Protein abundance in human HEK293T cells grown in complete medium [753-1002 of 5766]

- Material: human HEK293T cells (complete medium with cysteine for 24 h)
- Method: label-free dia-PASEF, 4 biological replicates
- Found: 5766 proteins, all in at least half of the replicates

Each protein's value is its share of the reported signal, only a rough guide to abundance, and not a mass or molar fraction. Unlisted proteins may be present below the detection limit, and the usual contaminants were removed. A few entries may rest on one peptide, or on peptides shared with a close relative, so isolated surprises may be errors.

rank	gene	protein	abundance (ppm)	seen in
753	HEXIM1	Protein HEXIM1	220	4/4
754	RSRC1	Serine/Arginine-related protein 53	220	4/4
755	CCS	Copper chaperone for superoxide dismutase	220	4/4
756	U2AF2	Splicing factor U2AF 65 kDa subunit	220	4/4
757	BOLA1	BolA-like protein 1	220	4/4
758	LUC7L3	Luc7-like protein 3	220	4/4
759	MBD3	Methyl-CpG-binding domain protein 3	220	4/4
760	POLR2D	DNA-directed RNA polymerase II subunit RPB4	220	4/4
761	LZTFL1	Leucine zipper transcription factor-like protein 1	220	4/4
762	NPC2	NPC intracellular cholesterol transporter 2	220	4/4
763	CMC2	COX assembly mitochondrial protein 2 homolog	220	4/4
764	LSM14A	Protein LSM14 homolog A	210	4/4
765	UBA6	Ubiquitin-like modifier-activating enzyme 6	210	4/4
766	NUP214	Nuclear pore complex protein Nup214	210	4/4
767	CROCC	Rootletin	210	4/4
768	CDH2	Cadherin-2	210	4/4
769	CTSB	Cathepsin B	210	4/4
770	GSTP1	Glutathione S-transferase P	210	4/4
771	SNRNP27	U4/U6.U5 small nuclear ribonucleoprotein 27 kDa protein	210	4/4
772	ADD1	Alpha-adducin	210	4/4
773	NOP2	28S rRNA (cytosine(4447)-C(5))-methyltransferase	210	4/4
774	CHMP4A	Charged multivesicular body protein 4a	210	4/4
775	HMGN3	High mobility group nucleosome-binding domain-containing protein 3	210	4/4
776	NKAP	NF-kappa-B-activating protein	210	4/4
777	NDUFS4	NADH dehydrogenase [ubiquinone] iron-sulfur protein 4, mitochondrial	210	4/4
778	SNRPA	U1 small nuclear ribonucleoprotein A	210	4/4
779	ANKRD17	Ankyrin repeat domain-containing protein 17	210	4/4
780	MRPS12	Small ribosomal subunit protein uS12m	210	4/4
781	RANBP3	Ran-binding protein 3	210	4/4
782	SRXN1	Sulfiredoxin-1	210	4/4
783	ZNF706	Zinc finger protein 706	210	4/4
784	HIRIP3	HIRA-interacting protein 3	210	4/4
785	INA	Alpha-internexin	210	4/4
786	VDAC2	Non-selective voltage-gated ion channel VDAC2	210	4/4
787	GLOD4	Glyoxalase domain-containing protein 4	210	4/4
788	PAWR	PRKC apoptosis WT1 regulator protein	210	4/4
789	C8orf33	UPF0488 protein C8orf33	210	4/4
790	SS18	Protein SSXT	210	4/4
791	DPF2	Zinc finger protein ubi-d4	210	4/4
792	MRPL49	Large ribosomal subunit protein mL49	210	4/4
793	UBE2V2	Ubiquitin-conjugating enzyme E2 variant 2	210	4/4
794	BLOC1S2	Biogenesis of lysosome-related organelles complex 1 subunit 2	210	4/4
795	LEO1	RNA polymerase-associated protein LEO1	210	4/4
796	LGALS1	Galectin-1	210	4/4
797	SRSF11	Serine/arginine-rich splicing factor 11	210	4/4
798	CEP170	Centrosomal protein of 170 kDa	210	4/4
799	CHCHD3	MICOS complex subunit MIC19	210	4/4
800	HBS1L	HBS1-like protein	210	4/4
801	STX7	Syntaxin-7	210	4/4
802	PPHLN1	Periphilin-1	210	4/4
803	CBFB	Core-binding factor subunit beta	200	4/4
804	NELFE	Negative elongation factor E	200	4/4
805	MYH14	Myosin-14	200	4/4
806	STAM	Signal transducing adapter molecule 1	200	4/4
807	PCBD1	Pterin-4-alpha-carbinolamine dehydratase	200	4/4
808	DNTTIP2	Deoxynucleotidyltransferase terminal-interacting protein 2	200	4/4
809	PPP1R12A	Protein phosphatase 1 regulatory subunit 12A	200	4/4
810	SNAP29	Synaptosomal-associated protein 29	200	4/4
811	MLLT11	Protein AF1q	200	4/4
812	USP10	Ubiquitin carboxyl-terminal hydrolase 10	200	4/4
813	STARD3NL	STARD3 N-terminal-like protein	200	4/4
814	RPS20	Small ribosomal subunit protein uS10	200	4/4
815	MCM3	DNA replication licensing factor MCM3	200	4/4
816	C12orf57	Protein C10	200	4/4
817	SKI	Ski oncogene	200	4/4
818	HNRNPH3	Heterogeneous nuclear ribonucleoprotein H3	200	4/4
819	WNK1	Serine/threonine-protein kinase WNK1	200	4/4
820	NUFIP2	FMR1-interacting protein NUFIP2	200	4/4
821	CHMP1A	Charged multivesicular body protein 1a	200	4/4
822	LSM1	U6 snRNA-associated Sm-like protein LSm1	200	4/4
823	LSM12	Protein LSM12	200	4/4
824	FKBP4	Peptidyl-prolyl cis-trans isomerase FKBP4	200	4/4
825	GEMIN6	Gem-associated protein 6	200	4/4
826	SCRN1	Secernin-1	200	4/4
827	CAPZA1	F-actin-capping protein subunit alpha-1	200	4/4
828	FLOT2	Flotillin-2	200	4/4
829	IK	Protein Red	200	4/4
830	PSMB7	Proteasome subunit beta type-7	200	4/4
831	PPIB	Peptidyl-prolyl cis-trans isomerase B	200	4/4
832	TCEAL4	Transcription elongation factor A protein-like 4	200	4/4
833	MIA3	Transport and Golgi organization protein 1 homolog	200	4/4
834	EIF1AD	Probable RNA-binding protein EIF1AD	200	4/4
835	CHORDC1	Cysteine and histidine-rich domain-containing protein 1	190	4/4
836	DDX17	Probable ATP-dependent RNA helicase DDX17	190	4/4
837	SNCA	Alpha-synuclein	190	4/4
838	GRB2	Growth factor receptor-bound protein 2	190	4/4
839	CCT6A	T-complex protein 1 subunit zeta	190	4/4
840	C15orf40	UPF0235 protein C15orf40	190	4/4
841	PNPO	Pyridoxine-5'-phosphate oxidase	190	4/4
842	SSNA1	Microtubule nucleation factor SSNA1	190	4/4
843	MED4	Mediator of RNA polymerase II transcription subunit 4	190	4/4
844	CAAP1	Caspase activity and apoptosis inhibitor 1	190	4/4
845	GATD3	Glutamine amidotransferase-like class 1 domain-containing protein 3, mitochondrial	190	4/4
846	TPD52L1	Tumor protein D53	190	4/4
847	RAB5A	Ras-related protein Rab-5A	190	4/4
848	TFG	Protein TFG	190	4/4
849	DPH3	Diphthamide biosynthesis protein 3	190	4/4
850	PTBP1	Polypyrimidine tract-binding protein 1	190	4/4
851	RBM17	Splicing factor 45	190	4/4
852	RPL13	Large ribosomal subunit protein eL13	190	4/4
853	DOHH	Deoxyhypusine hydroxylase	190	4/4
854	GON7	EKC/KEOPS complex subunit GON7	190	4/4
855	GATC	Glutamyl-tRNA(Gln) amidotransferase subunit C, mitochondrial	190	4/4
856	WBP2	WW domain-binding protein 2	190	4/4
857	PSMD1	26S proteasome non-ATPase regulatory subunit 1	190	4/4
858	RPS16	Small ribosomal subunit protein uS9	190	4/4
859	EIF3I	Eukaryotic translation initiation factor 3 subunit I	190	4/4
860	LIMA1	LIM domain and actin-binding protein 1	180	4/4
861	DLST	Dihydrolipoyllysine-residue succinyltransferase component of 2-oxoglutarate dehydrogenase complex, mitochondrial	180	4/4
862	BORCS7	BLOC-1-related complex subunit 7	180	4/4
863	KNOP1	Lysine-rich nucleolar protein 1	180	4/4
864	CACYBP	Calcyclin-binding protein	180	4/4
865	TSR2	Pre-rRNA-processing protein TSR2 homolog	180	4/4
866	NFYB	Nuclear transcription factor Y subunit beta	180	4/4
867	CADM1	Cell adhesion molecule 1	180	4/4
868	RIF1	Telomere-associated protein RIF1	180	4/4
869	TP53BP1	TP53-binding protein 1	180	4/4
870	TALDO1	Transaldolase	180	4/4
871	FNBP4	Formin-binding protein 4	180	4/4
872	SQSTM1	Sequestosome-1	180	4/4
873	EEA1	Early endosome antigen 1	180	4/4
874	MRPS26	Small ribosomal subunit protein mS26	180	3/4
875	PLIN3	Perilipin-3	180	4/4
876	SF3A2	Splicing factor 3A subunit 2	180	4/4
877	MAX	Protein max	180	4/4
878	RABIF	Guanine nucleotide exchange factor MSS4	180	4/4
879	STX12	Syntaxin-12	180	4/4
880	RNASET2	Ribonuclease T2	180	4/4
881	SAP18	Histone deacetylase complex subunit SAP18	180	4/4
882	MRGBP	MRG/MORF4L-binding protein	180	4/4
883	CENPF	Centromere protein F	180	4/4
884	COPRS	Coordinator of PRMT5 and differentiation stimulator	180	4/4
885	PAF1	RNA polymerase II-associated factor 1 homolog	180	4/4
886	MAZ	Myc-associated zinc finger protein	180	4/4
887	ISCU	Iron-sulfur cluster assembly enzyme ISCU	180	4/4
888	ZMAT2	Zinc finger matrin-type protein 2	180	4/4
889	PA2G4	Proliferation-associated protein 2G4	180	4/4
890	SCAF11	Protein SCAF11	170	4/4
891	BCL7A	B-cell CLL/lymphoma 7 protein family member A	170	4/4
892	CHAF1A	Chromatin assembly factor 1 subunit A	170	4/4
893	ACYP1	Acylphosphatase-1	170	4/4
894	POLR2J/POLR2J3	DNA-directed RNA polymerase II subunit RPB11-a	170	4/4
895	ATXN2	Ataxin-2	170	4/4
896	TFRC	Transferrin receptor protein 1	170	4/4
897	PIH1D1	PIH1 domain-containing protein 1	170	4/4
898	PPP6R3	Serine/threonine-protein phosphatase 6 regulatory subunit 3	170	4/4
899	FTSJ3	pre-rRNA 2'-O-ribose RNA methyltransferase FTSJ3	170	4/4
900	MTHFD1	C-1-tetrahydrofolate synthase, cytoplasmic	170	4/4
901	AHCTF1	Protein ELYS	170	4/4
902	PELP1	Proline-, glutamic acid- and leucine-rich protein 1	170	4/4
903	GNS	N-acetylglucosamine-6-sulfatase	170	4/4
904	VAPA	Vesicle-associated membrane protein-associated protein A	170	4/4
905	CRK	Adapter molecule crk	170	4/4
906	OXR1	Oxidation resistance protein 1	170	4/4
907	ZNF593	Zinc finger protein 593	170	4/4
908	RPS3A	Small ribosomal subunit protein eS1	170	4/4
909	RAB1A	Ras-related protein Rab-1A	170	4/4
910	LARP4	La-related protein 4	170	4/4
911	BORCS6	BLOC-1-related complex subunit 6	170	4/4
912	EIF3E	Eukaryotic translation initiation factor 3 subunit E	170	4/4
913	CCDC22	Coiled-coil domain-containing protein 22	170	4/4
914	RPL22	Large ribosomal subunit protein eL22	170	4/4
915	TNKS1BP1	182 kDa tankyrase-1-binding protein	170	4/4
916	HDGFL3	Hepatoma-derived growth factor-related protein 3	170	4/4
917	RPL19	Large ribosomal subunit protein eL19	170	4/4
918	WASHC2C	WASH complex subunit 2C	170	4/4
919	CCAR1	Cell division cycle and apoptosis regulator protein 1	170	4/4
920	SETD7	Histone-lysine N-methyltransferase SETD7	170	4/4
921	PSMA1	Proteasome subunit alpha type-1	170	4/4
922	EMD	Emerin	170	4/4
923	NRBF2	Nuclear receptor-binding factor 2	170	4/4
924	EFHD2	EF-hand domain-containing protein D2	170	4/4
925	GOLGB1	Golgin subfamily B member 1	170	4/4
926	TSC22D4	TSC22 domain family protein 4	160	4/4
927	CLINT1	Clathrin interactor 1	160	4/4
928	SP1	Transcription factor Sp1	160	4/4
929	EIF5	Eukaryotic translation initiation factor 5	160	4/4
930	RPA2	Replication protein A 32 kDa subunit	160	4/4
931	ZC3H4	Zinc finger CCCH domain-containing protein 4	160	4/4
932	UBQLN2	Ubiquilin-2	160	4/4
933	GPALPP1	GPALPP motifs-containing protein 1	160	4/4
934	NUP98	Nuclear pore complex protein Nup98-Nup96	160	4/4
935	ARL6IP4	ADP-ribosylation factor-like protein 6-interacting protein 4	160	4/4
936	SRRM1	Serine/arginine repetitive matrix protein 1	160	4/4
937	ARL3	ADP-ribosylation factor-like protein 3	160	4/4
938	BAG6	Large proline-rich protein BAG6	160	4/4
939	PPP1R10	Serine/threonine-protein phosphatase 1 regulatory subunit 10	160	4/4
940	PSME1	Proteasome activator complex subunit 1	160	4/4
941	SNRPA1	U2 small nuclear ribonucleoprotein A'	160	4/4
942	API5	Apoptosis inhibitor 5	160	4/4
943	POLR3G	DNA-directed RNA polymerase III subunit RPC7	160	4/4
944	NSD1	Histone-lysine N-methyltransferase, H3 lysine-36 specific	160	4/4
945	PSMD2	26S proteasome non-ATPase regulatory subunit 2	160	4/4
946	RHOA	Transforming protein RhoA	160	4/4
947	EPB41L3	Band 4.1-like protein 3	160	4/4
948	CCT7	T-complex protein 1 subunit eta	160	4/4
949	KNSTRN	Small kinetochore-associated protein	160	4/4
950	PHB1	Prohibitin 1	160	4/4
951	CTNNA1	Catenin alpha-1	160	4/4
952	MYL1/MYL3	Myosin light chain 1/3, skeletal muscle isoform	160	4/4
953	ANAPC16	Anaphase-promoting complex subunit 16	160	4/4
954	ERP44	Endoplasmic reticulum resident protein 44	160	4/4
955	GPATCH4	G patch domain-containing protein 4	160	4/4
956	CCDC32	Coiled-coil domain-containing protein 32	160	4/4
957	ESS2	Splicing factor ESS-2 homolog	160	4/4
958	C9orf78	Splicing factor C9orf78	160	4/4
959	ATP6V1F	V-type proton ATPase subunit F	160	4/4
960	NUBP1	Cytosolic Fe-S cluster assembly factor NUBP1	160	4/4
961	ADAR	Double-stranded RNA-specific adenosine deaminase	160	4/4
962	SF3A3	Splicing factor 3A subunit 3	160	4/4
963	C1orf52	UPF0690 protein C1orf52	160	4/4
964	PPIG	Peptidyl-prolyl cis-trans isomerase G	160	4/4
965	PRPF6	Pre-mRNA-processing factor 6	160	4/4
966	ADRM1	Proteasomal ubiquitin receptor ADRM1	160	4/4
967	CARMIL2	Capping protein, Arp2/3 and myosin-I linker protein 2	160	4/4
968	TLN1	Talin-1	160	4/4
969	RNF126	E3 ubiquitin-protein ligase RNF126	160	4/4
970	UQCC2	Ubiquinol-cytochrome c reductase complex assembly factor 2	160	4/4
971	CD2AP	CD2-associated protein	150	4/4
972	BAG4	BAG family molecular chaperone regulator 4	150	4/4
973	QRICH1	Transcriptional regulator QRICH1	150	4/4
974	GANAB	Neutral alpha-glucosidase AB	150	4/4
975	UBE2N	Ubiquitin-conjugating enzyme E2 N	150	4/4
976	DDX3X	ATP-dependent RNA helicase DDX3X	150	4/4
977	CHMP7	Charged multivesicular body protein 7	150	4/4
978	UBE2A	Ubiquitin-conjugating enzyme E2 A	150	4/4
979	VEZF1	Vascular endothelial zinc finger 1	150	4/4
980	TKT	Transketolase	150	4/4
981	CKMT1A	Creatine kinase U-type, mitochondrial	150	4/4
982	RANBP2	E3 SUMO-protein ligase RanBP2	150	4/4
983	FLYWCH2	FLYWCH family member 2	150	4/4
984	SURF2	Surfeit locus protein 2	150	4/4
985	GLRX3	Glutaredoxin-3	150	4/4
986	INIP	SOSS complex subunit C	150	4/4
987	GOLGA4	Golgin subfamily A member 4	150	4/4
988	SCRIB	Protein scribble homolog	150	4/4
989	DDOST	Dolichyl-diphosphooligosaccharide--protein glycosyltransferase 48 kDa subunit	150	4/4
990	GOT2	Aspartate aminotransferase, mitochondrial	150	4/4
991	RAD50	DNA repair protein RAD50	150	4/4
992	DNAJB1	DnaJ homolog subfamily B member 1	150	4/4
993	ABI1	Abl interactor 1	150	4/4
994	GDI2	Rab GDP dissociation inhibitor beta	150	4/4
995	RPS3	Small ribosomal subunit protein uS3	150	4/4
996	TAF10	Transcription initiation factor TFIID subunit 10	150	4/4
997	GTF2I	General transcription factor II-I	150	4/4
998	DNAJA1	DnaJ homolog subfamily A member 1	150	4/4
999	LUC7L	Putative RNA-binding protein Luc7-like 1	150	4/4
1000	SPEN	Msx2-interacting protein	150	4/4
1001	GIGYF2	GRB10-interacting GYF protein 2	150	4/4
1002	ERCC6L	DNA excision repair protein ERCC-6-like	150	4/4